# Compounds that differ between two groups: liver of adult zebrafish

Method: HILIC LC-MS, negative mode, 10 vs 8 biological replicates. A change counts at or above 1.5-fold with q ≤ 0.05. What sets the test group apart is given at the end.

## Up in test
N-Formylmethionine: 11×, 10/10 agree; GABA: 2.9×, 10/10 agree; Aminoisobutyric acid: 2.9×, 10/10 agree; 2-Aminoisobutyric acid: 2.8×, 10/10 agree; Glutamic acid: 2.8×, 10/10 agree; N-Methylaspartic acid: 2.8×, 10/10 agree; Asparagine: 2.4×, 10/10 agree; Glycerol 3-phosphate: 2.3×, 9/10 agree; beta-Glycerophosphoric acid: 2.3×, 9/10 agree; Threonine: 2×, 10/10 agree; Allothreonine: 2×, 10/10 agree; N-Acetylglutamic acid: 1.7×, 9/10 agree; Pyroglutamic acid: 1.7×, 10/10 agree.

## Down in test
Homovanillic acid or Hydroxyphenyllactic acid: 4.6×, 10/10 agree; Fumaric acid: 2.6×, 10/10 agree; Methylmalonic acid: 2.6×, 9/10 agree; Succinic acid: 2.5×, 9/10 agree; Malic acid: 2.3×, 10/10 agree; 2-Methylpropanal: 2.1×, 10/10 agree; 2-Hydroxy-4-(methylthio)butyric acid: 2.1×, 10/10 agree.

The two groups: antimicrobials vs untreated control. Adult zebrafish were kept in autoclaved water with or without penicillin, streptomycin, kanamycin, ampicillin and amphotericin B, a cocktail used to deplete the gut microbiota. Livers were then profiled by HILIC LC-MS in negative ion mode. The study investigates how gut bacteria influence liver metabolism and fat accumulation, including the handling of diet-derived sugars such as sorbitol.

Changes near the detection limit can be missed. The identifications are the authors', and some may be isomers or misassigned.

Several amino acids rise in treated livers, including glutamate, GABA, asparagine and threonine, as does glycerol 3-phosphate, the backbone for triglyceride synthesis. The TCA cycle intermediates fumarate, succinate and malate are lower. Glycerol 3-phosphate and beta-glycerophosphate change identically and are probably one unresolved signal.